DNA replication licensing factor MCM6 (MCM6) in Candida albicans

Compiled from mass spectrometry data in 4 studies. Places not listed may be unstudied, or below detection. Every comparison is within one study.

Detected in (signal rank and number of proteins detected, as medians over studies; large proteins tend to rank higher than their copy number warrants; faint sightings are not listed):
• cultured cells | no. 1400 of 3600 (3 studies, 980 to 1600)
• bone marrow-derived macrophages (Mus musculus with Candida albicans) | no. 3600 of 9300 (1 study)

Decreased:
• Lee medium vs YNB minimal medium — Candida albicans SC5314 cells — 2.4x (n=4)